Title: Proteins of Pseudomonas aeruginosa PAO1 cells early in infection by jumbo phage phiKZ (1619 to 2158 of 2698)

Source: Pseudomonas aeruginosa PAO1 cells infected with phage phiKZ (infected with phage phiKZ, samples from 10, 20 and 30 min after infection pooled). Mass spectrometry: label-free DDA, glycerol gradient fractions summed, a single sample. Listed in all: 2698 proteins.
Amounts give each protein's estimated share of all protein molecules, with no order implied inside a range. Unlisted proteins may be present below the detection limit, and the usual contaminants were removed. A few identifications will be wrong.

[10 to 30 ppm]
gene,protein name
apaG,Protein ApaG
calB,Probable coniferyl aldehyde dehydrogenase
cpoB,Cell division coordinator CpoB
dapA,4-hydroxy-tetrahydrodipicolinate synthase
ddlB,D-alanine--D-alanine ligase B
dtd,D-aminoacyl-tRNA deacylase
dusC,tRNA-dihydrouridine(16) synthase
fdhA,Glutathione-independent formaldehyde dehydrogenase
glyA2/glyA1,Serine hydroxymethyltransferase 2
narL,Two-component response regulator NarL
PA0308,Hydrolase_4 domain-containing protein
PA0371,Insulinase family protein
PA0744,Probable enoyl-CoA hydratase/isomerase
PA0840,Probable oxidoreductase
PA0853,Probable oxidoreductase
PA1597,DLH domain-containing protein
PA1825,Transmembrane protein
PA2541,Probable CDP-alcohol phosphatidyltransferase
PA2603,Probable thiosulfate sulfurtransferase
PA2613,Replication-associated recombination protein A
PA2841,Probable enoyl-CoA hydratase/isomerase
PA3026,FAD-binding PCMH-type domain-containing protein
PA3226,Probable hydrolase
PA3618,CinA domain-containing protein
PA3685,tRNA threonylcarbamoyladenosine biosynthesis protein TsaB
PA3756,YkuD domain-containing protein
PA3827,LPS export ABC transporter permease LptG
PA4445,GTP cyclohydrolase 1 type 2 homolog
PA4558,Peptidyl-prolyl cis-trans isomerase
PA4667,TPR repeat-containing protein PA4667
PA4739,BON domain-containing protein
PA4785,Probable acyl-CoA thiolase
PA4793,DUF4136 domain-containing protein
PA4963,ABC_trans_aux domain-containing protein
PA5136,Exo-alpha-sialidase
PA5178,Potassium binding protein Kbp
PA5251,Small-conductance mechanosensitive channel
pbpG,D-alanyl-D-alanine endopeptidase
pilR,Response regulator protein PilR
potD,Putrescine/cadaverine-binding protein
pqsH,2-heptyl-3-hydroxy-4(1H)-quinolone synthase
ptsH,Phosphocarrier protein HPr
Q8SCN8,PHIKZ274
Q8SCW2,PHIKZ200
Q8SD43,PHIKZ119
Q8SD50,PHIKZ112
recB,RecBCD enzyme subunit RecB
rnt,Ribonuclease T
rpiA,Ribose-5-phosphate isomerase A
tssB1,Type VI secretion system sheath protein TssB1
tssM1,Type VI secretion system component TssM1

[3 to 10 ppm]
symbol,description
aguA,Agmatine deiminase
algW,Probable periplasmic serine endoprotease DegP-like
amgS,Histidine kinase
ampDh2,N-acetylmuramoyl-L-alanine amidase
arcD,Arginine/ornithine antiporter
arnC,Undecaprenyl-phosphate 4-deoxy-4-formamido-L-arabinose transferase
aroC,Chorismate synthase
aroQ1,3-dehydroquinate dehydratase 1
atuD,Putative citronellyl-CoA dehydrogenase involved in catabolism of citronellol
bauR,HTH-type transcriptional activator BauR
bfiS,Histidine kinase
bglX,Periplasmic beta-glucosidase
bioC,Malonyl-[acyl-carrier protein] O-methyltransferase
braG,High-affinity branched-chain amino acid transport ATP-binding protein BraG
cbpA,cAMP-binding protein A
cca,Multifunctional CCA protein
ccmH,Cytochrome c-type biogenesis protein CcmH
ccoP1,Cbb3-type cytochrome c oxidase subunit
cmoB,tRNA U34 carboxymethyltransferase
cmoM,tRNA 5-carboxymethoxyuridine methyltransferase
cobI,Precorrin-2 C(20)-methyltransferase
cobT,Nicotinate-nucleotide--dimethylbenzimidazole phosphoribosyltransferase
cysW,Sulfate transport protein CysW
dctD,C4-dicarboxylate transport transcriptional regulatory protein DctD
dgcP,Diguanylate cyclase DgcP
dinG,ATP-dependent DNA helicase DinG
dnaQ,DNA polymerase III subunit epsilon
dsbD1,Thiol:disulfide interchange protein DsbD 1
eda,2-dehydro-3-deoxy-phosphogluconate aldolase
erdR,Response regulator ErdR
fadD2,Long-chain-fatty-acid--CoA ligase
fdnI,"Nitrate-inducible formate dehydrogenase, gamma subunit"
fdx,2Fe-2S ferredoxin
fimL,Scaffold protein FimL
fimW,Cyclic-di-GMP receptor FimW
flgH,Flagellar L-ring protein
flgI,Flagellar P-ring protein
fliG,Flagellar motor switch protein FliG
fliP,Flagellar biosynthetic protein FliP
fmt,Methionyl-tRNA formyltransferase
folB,"7,8-dihydroneopterin aldolase"
fpvA,Ferripyoverdine receptor
fruA,"Phosphotransferase system transporter fructose-specific IIBC component, FruA"
fruK,Phosphofructokinase
ftsI,"Peptidoglycan D,D-transpeptidase FtsI"
fumC1,Fumarate hydratase class II 1
gbt,Glycine betaine transmethylase
glmR,GlmR transcriptional regulator
glsA,Glutaminase
hflD,High frequency lysogenization protein HflD homolog
hisF1,Imidazole glycerol phosphate synthase subunit hisF1
hmp,Flavohemoprotein
hutH,Histidine ammonia-lyase
hutI,Imidazolonepropionase
icp,Inhibitor of cysteine peptidase
ihfA,Integration host factor subunit alpha
ilvA2,L-threonine dehydratase
kptA,Probable RNA 2'-phosphotransferase
lasA,Protease LasA
lasB,Elastase
lasR,Transcriptional activator protein LasR
liuE,3-hydroxy-3-isohexenylglutaryl-CoA/hydroxy-methylglutaryl-CoA lyase
lolB,Outer-membrane lipoprotein LolB
lpxL,Lipid A biosynthesis lauroyltransferase
mcpK,Methyl-accepting chemotaxis protein McpK
metR,HTH-type transcriptional regulator MetR
mexG,DoxX family protein
mltF,Membrane-bound lytic murein transglycosylase F
mltG,Endolytic murein transglycosylase
moaC,Cyclic pyranopterin monophosphate synthase
modA,Tungstate/molybdate/chromate-binding protein ModA
moeB,Molybdopterin biosynthesis MoeB protein
mrcB,Penicillin-binding protein 1B
mtgA,Biosynthetic peptidoglycan transglycosylase
mtlZ,Fructokinase
mtnB,Methylthioribulose-1-phosphate dehydratase
mupP,N-acetylmuramic acid 6-phosphate phosphatase
mutL,DNA mismatch repair protein MutL
mutM,Formamidopyrimidine-DNA glycosylase
mutY,Adenine DNA glycosylase
nadD,Probable nicotinate-nucleotide adenylyltransferase
napA,Periplasmic nitrate reductase
ndh,NADH dehydrogenase
nfuA,Fe/S biogenesis protein NfuA
nfxB,HTH-type transcriptional regulator NfxB
np20,Transcriptional regulator np20
ntrC,DNA-binding transcriptional regulator NtrC
nudC,NAD-capped RNA hydrolase NudC
nuh,Nonspecific ribonucleoside hydrolase
oprB,Porin B
oprC,Putative copper transport outer membrane porin OprC
orn,Oligoribonuclease
PA0011,Probable 2-OH-lauroyltransferase
PA0046,DUF4810 domain-containing protein
PA0047,Lipoprotein
PA0066,Gamma carbonic anhydrase family protein
PA0071,FGE-sulfatase domain-containing protein
PA0080,Type VI secretion system lipoprotein TssJ
PA0123,Probable transcriptional regulator
PA0165,Nucleoside-binding outer membrane protein
PA0167,Probable transcriptional regulator
PA0171,ATP-binding protein
PA0243,Probable transcriptional regulator
PA0285,cyclic-guanylate-specific phosphodiesterase
PA0314,L-cysteine transporter of ABC system FliY
PA0315,DUF4399 domain-containing protein
PA0372,Probable zinc protease
PA0387,dITP/XTP pyrophosphatase
PA0404,Putative pre-16S rRNA nuclease
PA0422,Ni_hydr_CYTB domain-containing protein
PA0436,Probable transcriptional regulator
PA0446,CoA transferase
PA0448,Probable transcriptional regulator
PA0461,PlsC domain-containing protein
PA0462,Zn_protease domain-containing protein
PA0467,GST N-terminal domain-containing protein
PA0473,Probable glutathione S-transferase
PA0478,Probable N-acetyltransferase
PA0507,Probable acyl-CoA dehydrogenase
PA0574,Fido domain-containing protein
PA0578,GatB/YqeY domain-containing protein
PA0586,SpoVR family protein
PA0598,J domain-containing protein
PA0658,Probable short-chain dehydrogenase
PA0660,NMO domain-containing protein
PA0663,Uncharacterized protein
PA0664,Polymer-forming cytoskeletal protein
PA0667,LysM domain-containing protein
PA0715,Reverse transcriptase domain-containing protein
PA0789,Probable amino acid permease
PA0834,PlsC domain-containing protein
PA0851,PALP domain-containing protein
PA0906,Probable transcriptional regulator
PA0918,Cytochrome b561
PA0919,VirJ domain-containing protein
PA0926,Uncharacterized protein
PA0950,Arsenate reductase
PA0953,Probable thioredoxin
PA0955,Lipoprotein
PA0981,Uncharacterized protein
PA1014,Probable glycosyl transferase
PA1030,RES domain-containing protein
PA1043,Collagen-like protein
PA1046,Beta-agarase
PA1057,Na+/H+ antiporter subunit E
PA1076,Acetyl-CoA carboxylase alpha subunit
PA1090,NTP_transf_3 domain-containing protein
PA1110,S4 domain-containing protein
PA1126,DUF4234 domain-containing protein
PA1142,Probable transcriptional regulator
PA1157,Probable two-component response regulator
PA1201,Probable transcriptional regulator
PA1206,DUF1857 family protein
PA1271,Probable tonB-dependent receptor
PA1327,Serine protease
PA1340,Amino acid ABC transporter membrane protein
PA1341,Amino acid ABC transporter membrane protein
PA1371,DUF2290 domain-containing protein
PA1377,N-acetyltransferase domain-containing protein
PA1383,Uncharacterized protein
PA1407,Methyltrans_SAM domain-containing protein
PA1490,Probable transcriptional regulator
PA1504,Probable transcriptional regulator
PA1509,Tle cognate immunity protein 4 C-terminal domain-containing protein
PA1517,NodB homology domain-containing protein
PA1521,Guanine deaminase
PA1535,Probable acyl-CoA dehydrogenase
PA1565,Probable oxidoreductase
PA1591,DUF599 family protein
PA1624,Uncharacterized protein PA1624
PA1648,Probable oxidoreductase
PA1652,Transmembrane protein
PA1673,Bacteriohemerythrin
PA1679,Uncharacterized protein
PA1737,3-hydroxyacyl-CoA dehydrogenase
PA1742,Probable amidotransferase
PA1808,Probable permease of ABC transporter
PA1809,Probable permease of ABC transporter
PA1817,SnoaL-like domain-containing protein
PA1860,Class I SAM-dependent methyltransferase
PA1926,YcaO domain-containing protein
PA1934,DUF4354 family protein
PA1943,N-acetyltransferase domain-containing protein
PA1944,ATP-grasp domain-containing protein
PA1969,Peptidase inhibitor I78 family protein
PA1994,Glycolipid-binding domain-containing protein
PA1997,Probable AMP-binding enzyme
PA2019,Resistance-Nodulation-Cell Division (RND) multidrug efflux membrane fusion protein
PA2032,Probable transcriptional regulator
PA2082,Probable transcriptional regulator
PA2111,AHS1 domain-containing protein
PA2117,ATPase
PA2119,Alcohol dehydrogenase (Zn-dependent)
PA2218,Uncharacterized protein PA2218
PA2223,Pesticin domain-containing protein
PA2251,XRE family transcriptional regulator
PA2289,TonB-dependent receptor
PA2301,tRNA_edit domain-containing protein
PA2318,Cupin_3 domain-containing protein
PA2393,Probable dipeptidase
PA2450,Secreted protein
PA2452,DUF3327 domain-containing protein
PA2459,CdiIo1
PA2462,Haemagg_act domain-containing protein
PA2528,Probable Resistance-Nodulation-Cell Division (RND) efflux membrane fusion protein
PA2533,Probable sodium:alanine symporter
PA2536,Probable phosphatidate cytidylyltransferase
PA2537,Probable acyltransferase
PA2557,Probable AMP-binding enzyme
PA2558,Protein MgtC
PA2588,Probable transcriptional regulator
PA2633,Secretin_N domain-containing protein
PA2653,Probable transporter
PA2659,PepSY domain-containing protein
PA2660,Patatin-like phospholipase family protein
PA2720,Uncharacterized protein
PA2745,Probable hydrolase
PA2802,Probable transcriptional regulator
PA2820,Uncharacterized protein
PA2834,Probable transcriptional regulator
PA2897,Probable transcriptional regulator
PA2900,Probable outer membrane protein
PA2901,DUF4398 domain-containing protein
PA2920,Probable chemotaxis transducer
PA2958,Aminotran_5 domain-containing protein
PA2959,Uncharacterized protein
PA2986,Lipoprotein-releasing ABC transporter permease subunit
PA3003,Peptidoglycan-binding protein CsiV
PA3046,DUF469 domain-containing protein
PA3053,Probable hydrolytic enzyme
PA3056,HTH cro/C1-type domain-containing protein
PA3066,Isochorismatase domain-containing protein
PA3093,CN hydrolase domain-containing protein
PA3119,Methyltransf_11 domain-containing protein
PA3122,Probable transcriptional regulator
PA3170,Amidohydro-rel domain-containing protein
PA3197,SMC-Scp complex subunit ScpB
PA3199,YrdC-like domain-containing protein
PA3200,POLIIIAc domain-containing protein
PA3206,Histidine kinase
PA3214,ABC_trans_aux domain-containing protein
PA3250,ABC transporter substrate-binding protein
PA3267,PlsC domain-containing protein
PA3317,Outer membrane lipoprotein
PA3329,Condensation domain-containing protein
PA3356,Gln-synt_C domain-containing protein
PA3416,"Probable pyruvate dehydrogenase E1 component, beta chain"
PA3423,Probable transcriptional regulator
PA3453,UPF0502 protein PA3453
PA3455,Polyphosphate:AMP phosphotransferase
PA3506,Probable decarboxylase
PA3533,Glutaredoxin
PA3538,Probable ATP-binding component of ABC transporter
PA3598,CN hydrolase domain-containing protein
PA3606,tRNA-uridine aminocarboxypropyltransferase
PA3628,S-formylglutathione hydrolase
PA3631,Selenium metabolism membrane protein YedE/FdhT
PA3660,Probable sodium/hydrogen antiporter
PA3675,DUF4197 domain-containing protein
PA3690,Probable metal-transporting P-type ATPase
PA3697,Flavohemoglobin expression-modulating QEGLA motif protein
PA3698,Lipoprotein
PA3699,Probable transcriptional regulator
PA3712,Tellurite resistance TerB family protein
PA3723,Probable FMN oxidoreductase
PA3727,PLDc_2 domain-containing protein
PA3731,PspA/IM30 family protein
PA3733,CoA transferase
PA3789,PepSY domain-containing protein
PA3793,DUF5629 domain-containing protein
PA3794,Uncharacterized protein
PA3826,RDD domain-containing protein
PA3919,PINc domain-containing protein
PA3925,Probable acyl-CoA thiolase
PA3934,"Oligopeptide transporter, OPT family"
PA3950,Probable ATP-dependent RNA helicase
PA3958,Endo/exonuclease/phosphatase domain-containing protein
PA4032,Probable two-component response regulator
PA4049,PBPb domain-containing protein
PA4058,Lipoprotein
PA4061,Probable thioredoxin
PA4131,Probable iron-sulfur protein
PA4133,Cytochrome-c oxidase
PA4157,Probable transcriptional regulator
PA4163,Amidase domain-containing protein
PA4170,Pyr_redox_2 domain-containing protein
PA4233,Probable major facilitator superfamily (MFS) transporter
PA4308,AAA domain-containing protein
PA4335,RHH_4 domain-containing protein
PA4336,DJ-1_PfpI domain-containing protein
PA4361,Probable oxidoreductase
PA4369,LemA family protein
PA4424,UPF0102 protein PA4424
PA4435,Probable acyl-CoA dehydrogenase
PA4496,Probable binding protein component of ABC transporter
PA4500,Dipeptide-binding protein
PA4521,AmpE protein
PA4631,Epimerase domain-containing protein
PA4633,Probable chemotaxis transducer
PA4642,Aminopeptidase
PA4644,Cupin fold metalloprotein WbuC cupin domain-containing protein
PA4656,TIGR01777 family protein
PA4675,Probable TonB-dependent receptor
PA4689,Mce/MlaD domain-containing protein
PA4736,DUF2845 domain-containing protein
PA4753,Probable RNA-binding protein PA4753
PA4769,Probable transcriptional regulator
PA4840,SUI1 domain-containing protein
PA4877,Rho_N domain-containing protein
PA4887,Probable major facilitator superfamily (MFS) transporter
PA4889,Probable oxidoreductase
PA4899,Probable aldehyde dehydrogenase
PA4918,Isochorismatase domain-containing protein
PA4955,HDOD domain-containing protein
PA4972,DUF3298 domain-containing protein
PA5002,N-acetylglucosaminylphosphatidylinositol deacetylase
PA5006,Serine/threonine protein kinase
PA5008,Heptose kinase
PA5020,Probable acyl-CoA dehydrogenase
PA5022,Mechanosensitive channel MscK
PA5047,Peptidase_M48 domain-containing protein
PA5074,Probable ATP-binding component of ABC transporter
PA5104,HutD family protein
PA5138,PBPb domain-containing protein
PA5177,Probable hydrolase
PA5194,acidPPc domain-containing protein
PA5196,Zn_protease domain-containing protein
PA5228,5-formyltetrahydrofolate cyclo-ligase
PA5283,Probable transcriptional regulator
PA5286,YjbQ family protein
PA5317,Probable binding protein component of ABC dipeptide transporter
PA5329,4HBT domain-containing protein
PA5340,Lipoprotein
PA5362,HlyC/CorC family transporter
PA5395,Nuclear transport factor 2 family protein
PA5428,Probable transcriptional regulator
PA5430,Sulf_transp domain-containing protein
PA5464,DUF4105 domain-containing protein
PA5470,Probable peptide chain release factor
PA5475,Acetyltransferase PA5475
PA5484,Histidine kinase
PA5498,High-affinity zinc uptake system protein ZnuA
PA5502,Lipoprotein
PA5518,Probable potassium efflux transporter
pcaB,"3-carboxy-cis,cis-muconate cycloisomerase"
pchF,Pyochelin synthetase PchF
pcpS,Enterobactin synthase component D
pctA,Methyl-accepting chemotaxis protein PctA
pdhA,Pyruvate dehydrogenase E1 component subunit alpha
pgl,6-phosphogluconolactonase
phaC1,Poly(3-hydroxyalkanoic acid) synthase 1
phoB,Phosphate regulon transcriptional regulatory protein PhoB
phoQ,Two-component sensor PhoQ
phzB2/phzB1,Phenazine biosynthesis protein PhzB2
phzH,Potential phenazine-modifying enzyme
phzM,Phenazine-1-carboxylate N-methyltransferase
phzS,5-methylphenazine-1-carboxylate 1-monooxygenase
pilD,Prepilin leader peptidase/N-methyltransferase
pilH,Protein PilH
pilK,Protein-glutamate O-methyltransferase
piuC,PKHD-type hydroxylase PiuC
plpD,"Patatin-like protein, PlpD"
plsB,Glycerol-3-phosphate acyltransferase
pntAA,"Putative NAD(P) transhydrogenase, subunit alpha part 1"
popB,Translocator protein PopB
potB,Polyamine transport protein PotB
ppk2,GDP-polyphosphate phosphotransferase
pqsL,Probable FAD-dependent monooxygenase
priA,Primosomal protein N
prmA,Ribosomal protein L11 methyltransferase
pscD,Type III export protein PscD
pscJ,Lipoprotein
psrA,Transcriptional regulator PsrA
pstC,Membrane protein component of ABC phosphate transporter
ptpA,Protein-tyrosine-phosphatase
pvdD,Pyoverdine synthetase D
Q8SCM2,PHIKZ290
Q8SCN9,PHIKZ273
Q8SCP5,PHIKZ267
Q8SCP7,PHIKZ265
Q8SCQ4,PHIKZ258
Q8SCS8,PHIKZ234
Q8SCU0,PHIKZ222
Q8SCV0,PHIKZ212
Q8SCV8,PHIKZ204
Q8SCW3,PHIKZ199
Q8SCW4,PHIKZ198
Q8SCZ3,PHIKZ169
Q8SD03,PHIKZ159
Q8SD11,PHIKZ151
Q8SD20,PHIKZ142
Q8SD21,PHIKZ141
Q8SD25,PHIKZ137
Q8SD30,PHIKZ132
Q8SD51,PHIKZ111
Q8SD60,PHIKZ102
Q8SD62,PHIKZ100
Q8SD74,PHIKZ088
Q8SDB0,PHIKZ052
Q8SDB7,PHIKZ045
Q8SDC7,PHIKZ035
Q8SDF6,PHIKZ006
queE,7-carboxy-7-deazaguanine synthase
queG,Epoxyqueuosine reductase
ratA,Ribosome association toxin RatA
recC,RecBCD enzyme subunit RecC
recG,ATP-dependent DNA helicase RecG
retS,Histidine kinase
rhdA,Thiosulfate sulfurtransferase
rlmB,23S rRNA (guanosine-2'-O-)-methyltransferase RlmB
rlpA,Endolytic peptidoglycan transglycosylase RlpA
rmd,GDP-6-deoxy-D-mannose reductase
rnd,Ribonuclease D
rocA1,Two-component response regulator RocA1
rpoS,RNA polymerase sigma factor RpoS
rrmA,rRNA methyltransferase
rsfS,Ribosomal silencing factor RsfS
rsmI,Ribosomal RNA small subunit methyltransferase I
rtcA,RNA 3'-terminal phosphate cyclase
rtcR,Transcriptional regulator RtcR
ruvB,Holliday junction branch migration complex subunit RuvB
ruvC,Crossover junction endodeoxyribonuclease RuvC
sbcB,Exodeoxyribonuclease I
spuB,Probable glutamine synthetase
spuG,Polyamine transport protein PotH
srkA,Stress response kinase A
surE,5'-nucleotidase SurE
thrB,Homoserine kinase
tolR,Tol-Pal system protein TolR
tonB3,TonB3
trpF,N-(5'-phosphoribosyl)anthranilate isomerase
tse3,Peptidoglycan muramidase Tse3
tse4,Toxin protein Tse4
tse6,NAD(P)(+) glycohydrolase toxin Tse6
tssF1,Type VI secretion system component TssF1
ubiA,4-hydroxybenzoate octaprenyltransferase
ubiG,Ubiquinone biosynthesis O-methyltransferase
ubiJ,Ubiquinone biosynthesis accessory factor UbiJ
uvrC,UvrABC system protein C
vgrG1b,Type VI secretion system spike protein VgrG1b
vgrG1c,Type VI secretion system spike protein VgrG1c
waaF,Heptosyltransferase II
wbpK,Probable NAD-dependent epimerase/dehydratase WbpK
xseB,Exodeoxyribonuclease 7 small subunit
xthA,Exodeoxyribonuclease III
yfiB,Outer-membrane lipoprotein YfiB

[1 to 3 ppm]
gene,protein name
algQ,Transcriptional regulatory protein AlgQ
aroK,Shikimate kinase
aroP1,Aromatic amino acid transport protein AroP1
betI,HTH-type transcriptional regulator BetI
fklB,Peptidyl-prolyl cis-trans isomerase
fliF,Flagellar M-ring protein
fptA,Fe(3+)-pyochelin receptor
L7SZ21,PHIKZ165.1
lgt,Phosphatidylglycerol--prolipoprotein diacylglyceryl transferase
mttC,Secretion protein MttC
PA1027,Aldehyde dehydrogenase (NAD(+))
PA1035,WHy domain-containing protein
PA1048,Probable outer membrane protein
PA1222,Membrane-bound lytic murein transglycosylase A
PA1995,MmcQ/YjbR family DNA-binding protein
PA2229,MOSC domain-containing protein
PA2523,Probable two-component response regulator
PA2691,Pyr_redox_2 domain-containing protein
PA2698,Probable hydrolase
PA2794,Pseudaminidase
PA2822,GAF domain-containing protein
PA3135,Probable transcriptional regulator
PA3208,Putative NAD(P)H nitroreductase
PA3304,Biotin_lipoyl_2 domain-containing protein
PA3327,Probable non-ribosomal peptide synthetase
PA3564,Uncharacterized protein
PA3819,Rick_17kDa_Anti domain-containing protein
PA3889,Glycine-betaine-binding protein
PA3967,Globin domain-containing protein
PA4388,DUF2470 domain-containing protein
PA4659,Probable transcriptional regulator
PA4717,Neutral zinc metallopeptidase
PA4965,TIGR02281 family clan AA aspartic protease
PA4993,Metal ABC transporter ATPase
PA5033,Uncharacterized protein
PA5190,Probable nitroreductase
PA5330,DUF4124 domain-containing protein
PA5520,Tetratricopeptide repeat protein
pvdR,Pyoverdine export membrane fusion protein PvdR
recD,RecBCD enzyme subunit RecD
recR,Recombination protein RecR
rpe,Ribulose-phosphate 3-epimerase
trpG,Anthranilate synthase component 2